# Saccharomyces cerevisiae MBP1 (Transcription factor MBP1) [P39678]

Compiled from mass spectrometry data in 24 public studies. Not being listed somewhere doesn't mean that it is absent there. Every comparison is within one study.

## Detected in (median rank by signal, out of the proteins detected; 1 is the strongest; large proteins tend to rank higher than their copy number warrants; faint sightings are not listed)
* cultured cells | no. 2400 of 4000 (17 studies, middle half 1900 to 2700)

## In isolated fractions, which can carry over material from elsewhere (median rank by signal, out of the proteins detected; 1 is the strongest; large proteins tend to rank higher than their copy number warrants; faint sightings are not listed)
* cultured cells, chromatin | no. 530 of 4300 (2 studies, 300 to 760)

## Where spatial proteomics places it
* nucleus | yeast cells

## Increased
* nocodazole mitotic arrest (90 min) vs early S-phase (30 min) after release from G1 — W303 Saccharomyces cerevisiae cells synchronized in G1 with alpha factor and released — 1.4x (n=3)

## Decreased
* 42 °C for 30 min vs 25 °C — insoluble pellet fraction of Saccharomyces cerevisiae cultures — 7.2x (n=3)
* Zeocin vs untreated, in wild-type cells — chromatin fraction of alpha-factor G1-arrested Saccharomyces cerevisiae cells — 1.4x (n=3)

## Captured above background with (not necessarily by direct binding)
* HA-PUB1 WT pull-down vs background control pull-down — anti-HA pull-downs from Saccharomyces cerevisiae cell lysates — 5.7x (n=5)

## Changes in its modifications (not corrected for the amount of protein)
* S133 phosphorylation (P39678): nitrogen starvation vs exponential growth, wild type — Saccharomyces cerevisiae wild-type cells grown in synthetic dextrose complete medium — 2x lower (n=6)
* S133 phosphorylation (P39678): starvation vs exponential growth — Saccharomyces cerevisiae BY4741 cells — 3.1x higher (n=2)
* S135 phosphorylation (P39678): nitrogen starvation vs exponential growth, wild type — Saccharomyces cerevisiae wild-type cells grown in synthetic dextrose complete medium — 3x lower (n=6)
* S191 phosphorylation (P39678): nitrogen starvation vs exponential growth, wild type — Saccharomyces cerevisiae wild-type cells grown in synthetic dextrose complete medium — 3.5x lower (n=6)
* S191 phosphorylation (P39678): starvation vs exponential growth — Saccharomyces cerevisiae BY4741 cells — 3.5x higher (n=2)
* S221 phosphorylation (P39678): starvation vs exponential growth — Saccharomyces cerevisiae BY4741 cells — 2.2x lower (n=2)
* S326 phosphorylation (P39678): starvation vs exponential growth — Saccharomyces cerevisiae BY4741 cells — 6.3x lower (n=2)
* T134 phosphorylation (P39678): nitrogen starvation vs exponential growth, wild type — Saccharomyces cerevisiae wild-type cells grown in synthetic dextrose complete medium — 2.3x lower (n=6)